**Homo sapiens LGI1 Leucine-rich glioma-inactivated protein 1**

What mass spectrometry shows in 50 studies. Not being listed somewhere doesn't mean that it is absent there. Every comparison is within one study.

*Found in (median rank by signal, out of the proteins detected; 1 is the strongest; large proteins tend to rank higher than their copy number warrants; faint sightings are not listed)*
- lens capsule | no. 49 of 680 (2 studies, 41 to 57)
- anterior lens capsule | no. 360 of 5500 (1 study)
- sensorimotor cortex | no. 350 of 3200 (1 study)
- middle temporal gyrus | no. 440 of 3200 (1 study)
- prefrontal cortex | no. 780 of 5000 (2 studies, 720 to 840)
- white matter | no. 780 of 3600 (3 studies, 770 to 1500)
- premotor cortex | no. 790 of 3700 (1 study)
- substantia nigra | no. 960 of 5000 (2 studies, 880 to 1000)
- parietal cortex | no. 830 of 3700 (1 study)
- hippocampal graft (Homo sapiens with Mus musculus) | no. 1200 of 7600 (1 study)
- occipital cortex | no. 880 of 3800 (1 study)
- aqueous humor | no. 580 of 1500 (2 studies, 540 to 610)
- cerebral cortex | no. 1100 of 5500 (5 studies, 770 to 1200)
- temporal cortex | no. 1100 of 4800 (2 studies, 1000 to 1100)
- frontal cortex | no. 1300 of 3900 (4 studies, 660 to 1300)
- motor cortex | no. 1200 of 3000 (1 study)
- brainstem | no. 1400 of 4000 (1 study)
- cerebellum | no. 1400 of 3700 (5 studies, 1200 to 1800)
- temporal lobe | no. 1500 of 3800 (1 study)
- meninges | no. 1200 of 2400 (1 study)
- entorhinal cortex | no. 1800 of 4800 (1 study)
- cerebellar cortex | no. 1000 of 1500 (1 study)
- amygdala | no. 1200 of 1700 (1 study)
- medulla oblongata | no. 1500 of 2900 (1 study)
- hippocampus | no. 1900 of 4200 (3 studies, 1500 to 2100)
- brain | no. 2000 of 4500 (4 studies, 1500 to 4300)
- dentate gyrus | no. 2100 of 4900 (1 study)
- dorsolateral prefrontal cortex | no. 1600 of 2800 (1 study)
- perirhinal cortex | no. 2100 of 4900 (1 study)
- CA1 region of hippocampus | no. 2300 of 5300 (1 study)
- olfactory bulb | no. 1900 of 3300 (1 study)
- Purkinje cells | no. 1900 of 3400 (1 study)
- colon | no. 2000 of 3100 (2 studies, 1200 to 2900)
- cerebral organoids | no. 3100 of 6900 (2 studies, 3100 to 3200)
- thoracic aorta | no. 4300 of 6800 (1 study)
- iPSC-derived dopaminergic neurons | no. 5900 of 8800 (1 study)

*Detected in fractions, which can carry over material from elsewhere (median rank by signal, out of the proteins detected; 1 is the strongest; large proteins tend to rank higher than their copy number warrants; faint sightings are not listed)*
- cerebrospinal fluid, bead-enriched fraction | no. 180 of 1300 (1 study)
- cerebral cortex, synaptoneurosomes | no. 390 of 5400 (1 study)
- angular gyrus, sarkosyl-insoluble fraction | no. 500 of 7500 (1 study)
- white matter, extracellular vesicles | no. 550 of 3500 (1 study)
- brain white matter, myelin | no. 660 of 4600 (1 study)
- angular gyrus, Sarkosyl-soluble fraction | no. 630 of 4000 (1 study)
- spinal cord, synaptoneurosomes | no. 1200 of 5500 (1 study)

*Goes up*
- human hiPSC-derived Ngn2-induced neurons vs human hiPSCs; Ngn2-induced neurons (18 days) vs hiPSCs: 26× (n=2)

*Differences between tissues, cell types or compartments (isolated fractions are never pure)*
- cortical brain tissue of healthy adult humans; isolated cerebral vessels vs bulk cortical tissue: 8× lower (n=4)
- laser-microdissected formalin-fixed post-mortem human brain tissue; white matter vs cortex in control brain: 2.3× lower (n=3)